## rab11bb – small monomeric GTPase in Danio rerio

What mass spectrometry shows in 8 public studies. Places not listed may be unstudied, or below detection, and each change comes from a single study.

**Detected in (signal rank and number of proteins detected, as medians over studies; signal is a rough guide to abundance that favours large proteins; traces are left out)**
PAC2 cells [#270 of 6400 (1 study)]
endothelial cells [#160 of 2000 (1 study)]
embryo [#390 of 1500 (1 study)]
larva [#480 of 1300 (1 study)]
heart [#590 of 1200 (1 study)]
liver [#1300 of 5200 (1 study)]
testis [#690 of 1100 (1 study)]
sperm [#3300 of 4700 (1 study)]